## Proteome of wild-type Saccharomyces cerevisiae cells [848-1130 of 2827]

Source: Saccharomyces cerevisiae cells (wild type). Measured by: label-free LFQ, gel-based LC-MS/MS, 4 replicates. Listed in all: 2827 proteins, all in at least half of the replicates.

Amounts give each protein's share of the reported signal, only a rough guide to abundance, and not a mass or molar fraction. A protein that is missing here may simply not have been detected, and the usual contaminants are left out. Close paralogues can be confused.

| Gene | Accession | Name | Abundance (ppm) | Found in |
| --- | --- | --- | --- | --- |
| GSY2 | P27472 | Glycogen [starch] synthase isoform 2 | 98 | 4/4 |
| GRE2 | Q12068 | NADPH-dependent methylglyoxal reductase GRE2 | 98 | 4/4 |
| AIM29 | P36154 | Altered inheritance rate of mitochondria protein 29 | 98 | 4/4 |
| PAT1 | P25644 | Deadenylation-dependent mRNA-decapping factor PAT1 | 97 | 4/4 |
| EPS1 | P40557 | ER-retained PMA1-suppressing protein 1 | 97 | 4/4 |
| ECM29 | P38737 | Proteasome component ECM29 | 97 | 4/4 |
| MSS116 | P15424 | ATP-dependent RNA helicase MSS116, mitochondrial | 96 | 4/4 |
| ACH1 | P32316 | Acetyl-CoA hydrolase | 96 | 4/4 |
| SKI8 | Q02793 | Antiviral protein SKI8 | 96 | 4/4 |
| EMW1 | P42842 | Essential for maintenance of the cell wall protein 1 | 96 | 4/4 |
| RPA49 | Q01080 | DNA-directed RNA polymerase I subunit RPA49 | 96 | 4/4 |
| GLO1 | P50107 | Glyoxalase I | 95 | 4/4 |
| PMU1 | P36069 | Probable phosphoglycerate mutase PMU1 | 95 | 4/4 |
| YCF1 | P39109 | Metal resistance protein YCF1 | 95 | 4/4 |
| CRP1 | P38845 | Cruciform DNA-recognizing protein 1 | 95 | 4/4 |
| REB1 | P21538 | DNA-binding protein REB1 | 94 | 4/4 |
| NUM1 | Q00402 | Nuclear migration protein NUM1 | 94 | 4/4 |
| HHO1 | P53551 | Histone H1 | 94 | 4/4 |
| ESS1 | P22696 | Peptidyl-prolyl cis-trans isomerase ESS1 | 94 | 4/4 |
| WBP1 | P33767 | Dolichyl-diphosphooligosaccharide--protein glycosyltransferase subunit WBP1 | 94 | 4/4 |
| RPB8 | P20436 | DNA-directed RNA polymerases I, II, and III subunit RPABC3 | 94 | 4/4 |
| GSH1 | P32477 | Glutamate--cysteine ligase | 94 | 4/4 |
| HGH1 | P48362 | Protein HGH1 | 93 | 4/4 |
| EHT1 | P38295 | Medium-chain fatty acid ethyl ester synthase/esterase 2 | 93 | 4/4 |
| SLC1 | P33333 | 1-acyl-sn-glycerol-3-phosphate acyltransferase | 93 | 4/4 |
| PSY2 | P40164 | Serine/threonine-protein phosphatase 4 regulatory subunit 3 | 93 | 4/4 |
| PRE4 | P30657 | Proteasome subunit beta type-7 | 93 | 4/4 |
| TOP2 | P06786 | DNA topoisomerase 2 | 93 | 4/4 |
| AOS1 | Q06624 | DNA damage tolerance protein RHC31 | 92 | 4/4 |
| GCD6 | P32501 | Translation initiation factor eIF2B subunit epsilon | 92 | 4/4 |
| ATP17 | Q06405 | ATP synthase subunit f, mitochondrial | 92 | 4/4 |
| CUB1 | Q08977 | Cu(2+) suppressing and bleomycin sensitive protein 1 | 92 | 4/4 |
| SSH1 | P38353 | Sec sixty-one protein homolog | 92 | 4/4 |
| ARC15 | P40518 | Actin-related protein 2/3 complex subunit 5 | 92 | 4/4 |
| UBC1 | P21734 | Ubiquitin-conjugating enzyme E2 1 | 91 | 4/4 |
| OM45 | P16547 | Mitochondrial outer membrane protein OM45 | 91 | 4/4 |
| HEK2 | P38199 | Heterogeneous nuclear rnp K-like protein 2 | 91 | 4/4 |
| RPB10 | P22139 | DNA-directed RNA polymerases I, II, and III subunit RPABC5 | 91 | 4/4 |
| KRE33 | P53914 | RNA cytidine acetyltransferase | 91 | 4/4 |
| GCD2 | P12754 | Translation initiation factor eIF2B subunit delta | 91 | 4/4 |
| PHB1 | P40961 | Prohibitin-1 | 90 | 4/4 |
| VPS72 | Q03388 | Vacuolar protein sorting-associated protein 72 | 90 | 2/4 |
| NAS6 | P50086 | Probable 26S proteasome regulatory subunit p28 | 90 | 4/4 |
| NHP2 | P32495 | H/ACA ribonucleoprotein complex subunit NHP2 | 90 | 4/4 |
| CSE1 | P33307 | Importin alpha re-exporter | 89 | 4/4 |
| YGR210C | P42942 | Uncharacterized GTP-binding protein YGR210C | 89 | 4/4 |
| TRL1 | P09880 | tRNA ligase | 89 | 4/4 |
| SHB17 | P36136 | Sedoheptulose 1,7-bisphosphatase | 89 | 4/4 |
| FES1 | P38260 | Hsp70 nucleotide exchange factor FES1 | 89 | 4/4 |
| RBG2 | P53295 | Ribosome-interacting GTPase 2 | 89 | 4/4 |
| ETR1 | P38071 | Enoyl-[acyl-carrier-protein] reductase, mitochondrial | 89 | 4/4 |
| CTR9 | P89105 | RNA polymerase-associated protein CTR9 | 89 | 4/4 |
| HSP42 | Q12329 | Heat shock protein 42 | 89 | 4/4 |
| HMG1 | P12683 | 3-hydroxy-3-methylglutaryl-coenzyme A reductase 1 | 88 | 4/4 |
| PBY1 | P38254 | Probable tubulin--tyrosine ligase PBY1 | 88 | 4/4 |
| CDC39 | P25655 | General negative regulator of transcription subunit 1 | 88 | 4/4 |
| RQC2 | Q12532 | Ribosome quality control complex subunit 2 | 87 | 4/4 |
| UFD2 | P54860 | E4 ubiquitin-protein ligase UFD2 | 87 | 4/4 |
| DIS3 | Q08162 | Exosome complex exonuclease DIS3 | 87 | 4/4 |
| PHO81 | P17442 | Phosphate system positive regulatory protein PHO81 | 87 | 4/4 |
| KTR3 | P38130 | Probable mannosyltransferase KTR3 | 86 | 4/4 |
| NUP60 | P39705 | Nucleoporin NUP60 | 86 | 4/4 |
| NUP57 | P48837 | Nucleoporin NUP57 | 86 | 4/4 |
| ALD2 | P47771 | Aldehyde dehydrogenase [NAD(P)+] 1 | 86 | 4/4 |
| VMA6 | P32366 | V-type proton ATPase subunit d | 86 | 4/4 |
| CDC21 | P06785 | Thymidylate synthase | 86 | 4/4 |
| EBP2 | P36049 | rRNA-processing protein EBP2 | 86 | 4/4 |
| CSR1 | Q06705 | Phosphatidylinositol transfer protein CSR1 | 85 | 4/4 |
| HIS6 | P40545 | 1-(5-phosphoribosyl)-5-[(5-phosphoribosylamino)methylideneamino] imidazole-4-carboxamide isomerase | 85 | 4/4 |
| ERG12 | P07277 | Mevalonate kinase | 85 | 4/4 |
| EIS1 | Q05050 | Eisosome protein 1 | 85 | 4/4 |
| CAF20 | P12962 | Cap-associated protein CAF20 | 85 | 4/4 |
| DPH5 | P32469 | Diphthine methyl ester synthase | 85 | 4/4 |
| SRP101 | P32916 | Signal recognition particle receptor subunit alpha homolog | 84 | 4/4 |
| GCV3 | P39726 | Glycine cleavage system H protein, mitochondrial | 84 | 4/4 |
| PAN1 | P32521 | Actin cytoskeleton-regulatory complex protein PAN1 | 84 | 4/4 |
| TRM5 | P38793 | tRNA (guanine(37)-N(1))-methyltransferase | 84 | 4/4 |
| EFM5 | P53200 | Protein-lysine N-methyltransferase EFM5 | 83 | 4/4 |
| PSG1 | P36081 | PMA1 stabilization in the Golgi protein 1 | 82 | 4/4 |
| EMP70 | P32802 | Transmembrane 9 superfamily member 1 | 82 | 4/4 |
| YGR130C | P53278 | Uncharacterized protein YGR130C | 82 | 4/4 |
| EMP47 | P43555 | Protein EMP47 | 82 | 4/4 |
| MNN11 | P46985 | Probable alpha-1,6-mannosyltransferase MNN11 | 82 | 4/4 |
| VPS13 | Q07878 | Intermembrane lipid transfer protein VPS13 | 82 | 4/4 |
| ISW1 | P38144 | ISWI chromatin-remodeling complex ATPase ISW1 | 82 | 4/4 |
| RIX7 | Q07844 | Ribosome biogenesis ATPase RIX7 | 82 | 4/4 |
| MAK21 | Q12176 | Ribosome biogenesis protein MAK21 | 81 | 4/4 |
| ECM1 | P39715 | Shuttling pre-60S factor ECM1 | 81 | 4/4 |
| UBP2 | Q01476 | Ubiquitin carboxyl-terminal hydrolase 2 | 81 | 4/4 |
| YKT6 | P36015 | Synaptobrevin homolog YKT6 | 81 | 4/4 |
| CDC53 | Q12018 | Cell division control protein 53 | 81 | 4/4 |
| NIP7 | Q08962 | 60S ribosome subunit biogenesis protein NIP7 | 80 | 4/4 |
| TOM71 | P38825 | Protein TOM71 | 80 | 4/4 |
| PUS4 | P48567 | tRNA pseudouridine synthase 4 | 80 | 4/4 |
| PTC3 | P34221 | Protein phosphatase 2C homolog 3 | 80 | 4/4 |
| SKI2 | P35207 | Antiviral helicase SKI2 | 80 | 4/4 |
| IRC24 | P40580 | Benzil reductase ((S)-benzoin forming) IRC24 | 80 | 4/4 |
| TCB1 | Q12466 | Tricalbin-1 | 80 | 4/4 |
| NUP133 | P36161 | Nucleoporin NUP133 | 80 | 4/4 |
| YPD1 | Q07688 | Phosphorelay intermediate protein YPD1 | 80 | 4/4 |
| RAT1 | Q02792 | 5'-3' exoribonuclease 2 | 79 | 4/4 |
| RIB3 | Q99258 | 3,4-dihydroxy-2-butanone 4-phosphate synthase | 79 | 4/4 |
| GPH1 | P06738 | Glycogen phosphorylase | 79 | 4/4 |
| RPB4 | P20433 | DNA-directed RNA polymerase II subunit RPB4 | 79 | 4/4 |
| NSA2 | P40078 | Ribosome biogenesis protein NSA2 | 79 | 4/4 |
| CNS1 | P33313 | Hsp70/Hsp90 co-chaperone CNS1 | 78 | 4/4 |
| FRE1 | P32791 | Ferric/cupric reductase transmembrane component 1 | 78 | 4/4 |
| INP53 | Q12271 | Polyphosphatidylinositol phosphatase INP53 | 78 | 4/4 |
| YMR31 | P19955 | Alpha-ketoglutarate dehydrogenase subunit 4, mitochondrial | 78 | 4/4 |
| TMA20 | P89886 | Translation machinery-associated protein 20 | 78 | 4/4 |
| EMC1 | P25574 | ER membrane protein complex subunit 1 | 78 | 4/4 |
| SMI1 | P32566 | Cell wall assembly regulator SMI1 | 78 | 4/4 |
| NAB2 | P32505 | Nuclear polyadenylated RNA-binding protein NAB2 | 77 | 4/4 |
| DIM1 | P41819 | Dimethyladenosine transferase | 77 | 4/4 |
| TCB2 | P48231 | Tricalbin-2 | 77 | 4/4 |
| PPX1 | P38698 | Polyphosphatase | 77 | 4/4 |
| EMI2 | Q04409 | Putative glucokinase-2 | 77 | 4/4 |
| PIC2 | P40035 | Mitochondrial phosphate carrier protein 2 | 77 | 4/4 |
| NPC2 | Q12408 | Phosphatidylglycerol/phosphatidylinositol transfer protein | 77 | 4/4 |
| NOP53 | Q12080 | Ribosome biogenesis protein NOP53 | 77 | 4/4 |
| SLA1 | P32790 | Actin cytoskeleton-regulatory complex protein SLA1 | 77 | 4/4 |
| PRM15 | Q03262 | Phosphoribomutase | 77 | 4/4 |
| LCB2 | P40970 | Serine palmitoyltransferase 2 | 77 | 4/4 |
| HEM12 | P32347 | Uroporphyrinogen decarboxylase | 77 | 4/4 |
| TRM112 | P53738 | Multifunctional methyltransferase subunit TRM112 | 76 | 4/4 |
| ALB1 | P47019 | Ribosome biogenesis protein ALB1 | 76 | 4/4 |
| MDM38 | Q08179 | Mitochondrial distribution and morphology protein 38 | 76 | 4/4 |
| UTP20 | P35194 | U3 small nucleolar RNA-associated protein 20 | 76 | 4/4 |
| IPI3 | P53877 | Pre-rRNA-processing protein IPI3 | 76 | 4/4 |
| SUR2 | P38992 | Sphingolipid C4-hydroxylase SUR2 | 76 | 4/4 |
| NUP145 | P49687 | Nucleoporin NUP145 | 76 | 4/4 |
| ARD1 | P07347 | N-terminal acetyltransferase A complex catalytic subunit ARD1 | 76 | 4/4 |
| EMG1 | Q06287 | Ribosomal RNA small subunit methyltransferase NEP1 | 75 | 4/4 |
| RHO3 | Q00245 | GTP-binding protein RHO3 | 75 | 4/4 |
| RBK1 | P25332 | Ribokinase | 75 | 4/4 |
| RPN10 | P38886 | 26S proteasome regulatory subunit RPN10 | 75 | 4/4 |
| HAM1 | P47119 | Inosine triphosphate pyrophosphatase | 75 | 4/4 |
| LTP1 | P40347 | Low molecular weight phosphotyrosine protein phosphatase | 75 | 4/4 |
| GIS2 | P53849 | Zinc finger protein GIS2 | 74 | 4/4 |
| DOA1 | P36037 | Protein DOA1 | 74 | 4/4 |
| LYS21 | Q12122 | Homocitrate synthase, mitochondrial | 74 | 4/4 |
| YAR1 | P46683 | Ankyrin repeat-containing protein YAR1 | 73 | 4/4 |
| ARO9 | P38840 | Aromatic amino acid aminotransferase 2 | 73 | 4/4 |
| AIM6 | Q07716 | Altered inheritance of mitochondria protein 6 | 73 | 4/4 |
| TDA3 | P38758 | Putative oxidoreductase TDA3 | 72 | 4/4 |
| SDA1 | P53313 | Protein SDA1 | 72 | 4/4 |
| PMC1 | P38929 | Calcium-transporting ATPase 2 | 72 | 4/4 |
| SBH1 | P52870 | Protein transport protein SBH1 | 72 | 4/4 |
| SIN3 | P22579 | Transcriptional regulatory protein SIN3 | 72 | 4/4 |
| DBP9 | Q06218 | ATP-dependent RNA helicase DBP9 | 71 | 4/4 |
| TRP4 | P07285 | Anthranilate phosphoribosyltransferase | 71 | 4/4 |
| RIX1 | P38883 | Pre-rRNA-processing protein RIX1 | 71 | 4/4 |
| LSB1 | P53281 | LAS seventeen-binding protein 1 | 70 | 4/4 |
| ENP1 | P38333 | Essential nuclear protein 1 | 70 | 4/4 |
| SEC16 | P48415 | COPII coat assembly protein SEC16 | 70 | 4/4 |
| ERO1 | Q03103 | Endoplasmic oxidoreductin-1 | 70 | 4/4 |
| KAP104 | P38217 | Importin subunit beta-2 | 70 | 4/4 |
| PHO91 | P27514 | Low-affinity phosphate transporter PHO91 | 70 | 4/4 |
| SPN1 | Q06505 | Transcription factor SPN1 | 70 | 4/4 |
| SKP1 | P52286 | Suppressor of kinetochore protein 1 | 70 | 4/4 |
| SEC62 | P21825 | Translocation protein SEC62 | 70 | 4/4 |
| BPL1 | P48445 | Biotin--protein ligase | 69 | 4/4 |
| BUD20 | Q08004 | Bud site selection protein 20 | 69 | 4/4 |
| EHD3 | P28817 | Small ribosomal subunit protein mS47 | 69 | 4/4 |
| SEC17 | P32602 | Alpha-soluble NSF attachment protein | 69 | 4/4 |
| YER134C | P40081 | Putative magnesium-dependent phosphatase YER134C | 69 | 4/4 |
| MCM3 | P24279 | DNA replication licensing factor MCM3 | 69 | 4/4 |
| MEX67 | Q99257 | mRNA export factor MEX67 | 69 | 4/4 |
| RRP1 | P35178 | Ribosomal RNA-processing protein 1 | 68 | 4/4 |
| NOP4 | P37838 | Nucleolar protein 4 | 68 | 4/4 |
| MET10 | P39692 | Sulfite reductase [NADPH] flavoprotein component | 68 | 4/4 |
| CHS5 | Q12114 | Chitin biosynthesis protein CHS5 | 68 | 4/4 |
| GNP1 | P48813 | High-affinity glutamine permease | 68 | 4/4 |
| BCH1 | Q05029 | Protein BCH1 | 68 | 4/4 |
| YBR137W | P38276 | UPF0303 protein YBR137W | 68 | 4/4 |
| RPT3 | P33298 | 26S proteasome regulatory subunit 6B homolog | 68 | 4/4 |
| NOP12 | Q08208 | Nucleolar protein 12 | 68 | 4/4 |
| YMR178W | Q03219 | Uncharacterized protein YMR178W | 68 | 4/4 |
| ROT2 | P38138 | Glucosidase 2 subunit alpha | 67 | 4/4 |
| MRD1 | Q06106 | Multiple RNA-binding domain-containing protein 1 | 67 | 4/4 |
| PRX1 | P34227 | Peroxiredoxin PRX1, mitochondrial | 67 | 4/4 |
| SPB1 | P25582 | 27S pre-rRNA (guanosine(2922)-2'-O)-methyltransferase | 67 | 4/4 |
| TIF4632 | P39936 | Eukaryotic initiation factor 4F subunit p130 | 66 | 4/4 |
| RAS2 | P01120 | Ras-like protein 2 | 66 | 4/4 |
| ARG4 | P04076 | Argininosuccinate lyase | 66 | 4/4 |
| ABF1 | P14164 | ARS-binding factor 1 | 66 | 4/4 |
| CDC73 | Q06697 | Cell division control protein 73 | 66 | 4/4 |
| OST1 | P41543 | Dolichyl-diphosphooligosaccharide--protein glycosyltransferase subunit 1 | 66 | 4/4 |
| PMT1 | P33775 | Dolichyl-phosphate-mannose--protein mannosyltransferase 1 | 66 | 4/4 |
| SDS22 | P36047 | Protein phosphatase 1 regulatory subunit SDS22 | 66 | 4/4 |
| CPA1 | P07258 | Carbamoyl phosphate synthase arginine-specific small chain | 65 | 4/4 |
| ENT3 | P47160 | Epsin-3 | 65 | 4/4 |
| UME1 | Q03010 | Transcriptional regulatory protein UME1 | 65 | 4/4 |
| DAP2 | P18962 | Dipeptidyl aminopeptidase B | 65 | 4/4 |
| TMA22 | P47089 | Translation machinery-associated protein 22 | 65 | 4/4 |
| GTT1 | P40582 | Glutathione S-transferase 1 | 65 | 4/4 |
| MRP8 | P35719 | Uncharacterized protein MRP8 | 64 | 4/4 |
| YPR063C | Q12160 | Uncharacterized protein YPR063C | 64 | 4/4 |
| PAF1 | P38351 | RNA polymerase II-associated protein 1 | 64 | 4/4 |
| RRP7 | P25368 | Ribosomal RNA-processing protein 7 | 64 | 4/4 |
| SOL2 | P37262 | 6-phosphogluconolactonase-like protein 2 | 63 | 4/4 |
| DRE2 | P36152 | Fe-S cluster assembly protein DRE2 | 63 | 4/4 |
| SCW4 | P53334 | Probable family 17 glucosidase SCW4 | 63 | 4/4 |
| MAS2 | P11914 | Mitochondrial-processing peptidase subunit alpha | 63 | 4/4 |
| BRE5 | P53741 | UBP3-associated protein BRE5 | 63 | 4/4 |
| NUP1 | P20676 | Nucleoporin NUP1 | 63 | 4/4 |
| DCP2 | P53550 | m7GpppN-mRNA hydrolase | 63 | 4/4 |
| RPC82 | P32349 | DNA-directed RNA polymerase III subunit RPC3 | 63 | 4/4 |
| SLA2 | P33338 | Protein SLA2 | 63 | 4/4 |
| NMA111 | P53920 | Pro-apoptotic serine protease NMA111 | 63 | 4/4 |
| EFM1 | P38732 | Protein-lysine N-methyltransferase EFM1 | 63 | 4/4 |
| NOP16 | P40007 | Nucleolar protein 16 | 63 | 4/4 |
| HEM14 | P40012 | Protoporphyrinogen oxidase | 63 | 4/4 |
| PRI1 | P10363 | DNA primase small subunit | 63 | 4/4 |
| RRP6 | Q12149 | Exosome complex exonuclease RRP6 | 62 | 4/4 |
| SQT1 | P35184 | Ribosome assembly protein SQT1 | 62 | 4/4 |
| UTP8 | P53276 | U3 small nucleolar RNA-associated protein 8 | 62 | 4/4 |
| DPL1 | Q05567 | Sphingosine-1-phosphate lyase | 62 | 4/4 |
| CDC28 | P00546 | Cyclin-dependent kinase 1 | 62 | 4/4 |
| IFA38 | P38286 | Very-long-chain 3-oxoacyl-CoA reductase | 62 | 4/4 |
| YMR074C | Q04773 | Uncharacterized protein YMR074C | 62 | 4/4 |
| KTR4 | P38131 | Probable mannosyltransferase KTR4 | 61 | 4/4 |
| NCE102 | Q12207 | Non-classical export protein 2 | 61 | 4/4 |
| MGM101 | P32787 | Mitochondrial genome maintenance protein MGM101 | 61 | 4/4 |
| TFA2 | P36145 | Transcription initiation factor IIE subunit beta | 61 | 4/4 |
| SHS1 | Q07657 | Seventh homolog of septin 1 | 61 | 4/4 |
| SEC66 | P33754 | Translocation protein SEC66 | 61 | 4/4 |
| CDC10 | P25342 | Cell division control protein 10 | 61 | 4/4 |
| POM152 | P39685 | Nucleoporin POM152 | 61 | 4/4 |
| SNF4 | P12904 | 5'-AMP-activated protein kinase subunit gamma | 60 | 4/4 |
| RAP1 | P11938 | DNA-binding protein RAP1 | 60 | 4/4 |
| TUB3 | P09734 | Tubulin alpha-3 chain | 60 | 4/4 |
| EUG1 | P32474 | Protein disulfide-isomerase EUG1 | 60 | 4/4 |
| CBC2 | Q08920 | Nuclear cap-binding protein subunit 2 | 60 | 4/4 |
| SPE2 | P21182 | S-adenosylmethionine decarboxylase proenzyme | 60 | 4/4 |
| RET1 | P22276 | DNA-directed RNA polymerase III subunit RPC2 | 59 | 4/4 |
| DBP10 | Q12389 | ATP-dependent RNA helicase DBP10 | 59 | 4/4 |
| LSM4 | P40070 | LSM complex subunit LSM4 | 59 | 4/4 |
| MRPL22 | P53881 | Large ribosomal subunit protein uL22m | 59 | 4/4 |
| RLP24 | Q07915 | Ribosome biogenesis protein RLP24 | 59 | 4/4 |
| KTI12 | P34253 | Protein KTI12 | 59 | 4/4 |
| GEA2 | P39993 | ARF guanine-nucleotide exchange factor 2 | 59 | 4/4 |
| CYM1 | P32898 | Presequence protease, mitochondrial | 59 | 4/4 |
| GET2 | P40056 | Golgi to ER traffic protein 2 | 59 | 4/4 |
| AFG2 | P32794 | ATPase family gene 2 protein | 59 | 4/4 |
| RCK2 | P38623 | Serine/threonine-protein kinase RCK2 | 58 | 4/4 |
| VMA3 | P25515 | V-type proton ATPase subunit c | 58 | 4/4 |
| DID2 | P69771 | Vacuolar protein-sorting-associated protein 46 | 58 | 4/4 |
| STH1 | P32597 | Nuclear protein STH1/NPS1 | 58 | 4/4 |
| YHR112C | P38716 | Uncharacterized trans-sulfuration enzyme YHR112C | 58 | 4/4 |
| IPI1 | P38803 | Pre-rRNA-processing protein IPI1 | 58 | 4/4 |
| RPN13 | O13563 | 26S proteasome regulatory subunit RPN13 | 58 | 3/4 |
| YLR257W | Q06146 | Uncharacterized protein YLR257W | 58 | 4/4 |
| YLR419W | Q06698 | Putative ATP-dependent RNA helicase YLR419W | 58 | 4/4 |
| VPS4 | P52917 | Vacuolar protein sorting-associated protein 4 | 57 | 4/4 |
| MET18 | P40469 | DNA repair/transcription protein MET18/MMS19 | 57 | 4/4 |
| MDJ1 | P35191 | DnaJ homolog 1, mitochondrial | 57 | 4/4 |
| RRP43 | P25359 | Exosome complex component RRP43 | 57 | 4/4 |
| TDA10 | P42938 | Probable ATP-dependent kinase TDA10 | 57 | 4/4 |
| ATG27 | P46989 | Autophagy-related protein 27 | 57 | 4/4 |
| CMK1 | P27466 | Calcium/calmodulin-dependent protein kinase I | 57 | 4/4 |
| GDH2 | P33327 | NAD-specific glutamate dehydrogenase | 57 | 4/4 |
| RRB1 | Q04225 | Ribosome assembly protein RRB1 | 57 | 4/4 |
| ENP2 | P48234 | Ribosome biogenesis protein ENP2 | 56 | 4/4 |
| HFD1 | Q04458 | Fatty aldehyde dehydrogenase HFD1 | 56 | 4/4 |
| MPD2 | Q99316 | Protein disulfide isomerase MPD2 | 56 | 4/4 |
| ERG25 | P53045 | C-4 methylsterol oxidase ERG25 | 56 | 4/4 |
| MRPL8 | P22353 | Large ribosomal subunit protein bL17m | 56 | 4/4 |
| NFU1 | P32860 | NifU-like protein, mitochondrial | 56 | 4/4 |
| RSP5 | P39940 | E3 ubiquitin-protein ligase RSP5 | 56 | 4/4 |
| OCH1 | P31755 | Initiation-specific alpha-1,6-mannosyltransferase | 56 | 4/4 |
| KEX1 | P09620 | Pheromone-processing carboxypeptidase KEX1 | 56 | 4/4 |
| PFK26 | P40433 | 6-phosphofructo-2-kinase 1 | 56 | 4/4 |
| BCP1 | Q06338 | Protein BCP1 | 56 | 4/4 |
| HOG1 | P32485 | Mitogen-activated protein kinase HOG1 | 56 | 4/4 |
| MSH2 | P25847 | DNA mismatch repair protein MSH2 | 55 | 4/4 |
| YFR006W | P43590 | Uncharacterized peptidase YFR006W | 55 | 4/4 |
| YKR018C | P36114 | IML2-like protein YKR018C | 55 | 4/4 |
| TFS1 | P14306 | Carboxypeptidase Y inhibitor | 55 | 4/4 |
| REP1 | P03871 | Partitioning protein REP1 | 55 | 4/4 |
| SWP1 | Q02795 | Dolichyl-diphosphooligosaccharide--protein glycosyltransferase subunit SWP1 | 55 | 4/4 |
| SVL3 | Q03088 | Styryl dye vacuolar localization protein 3 | 55 | 4/4 |
| NAT5 | Q08689 | N-alpha-acetyltransferase NAT5 | 55 | 4/4 |